## Small molecules in a commercial cow's milk yogurt (Kroger brand)

A supermarket-brand yogurt made from cow's milk was extracted in ethanol and analysed by reverse-phase liquid chromatography with tandem mass spectrometry in positive ion mode. Yogurt is milk fermented by lactic acid bacteria, which acidify it and break down some milk protein and other components. Compounds were named by matching their fragment spectra to reference libraries, so only a small part of the metabolome is covered.

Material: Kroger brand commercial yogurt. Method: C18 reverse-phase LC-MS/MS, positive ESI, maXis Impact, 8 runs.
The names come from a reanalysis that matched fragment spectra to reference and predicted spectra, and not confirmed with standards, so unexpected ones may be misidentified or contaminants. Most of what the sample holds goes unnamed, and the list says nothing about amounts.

- Tryptophan: identified in 5 of 8 runs
- Lumichrome: identified in 4 of 8 runs
- Glycerophosphocholine: identified in 3 of 8 runs
- N6-Threonylcarbamoyladenosine: identified in 2 of 8 runs
- Phenylalanine: identified in 2 of 8 runs

Lumichrome is a light-induced breakdown product of riboflavin, a vitamin abundant in milk. N6-threonylcarbamoyladenosine is a modified nucleoside of transfer RNA and may come from the bacteria or from the milk itself.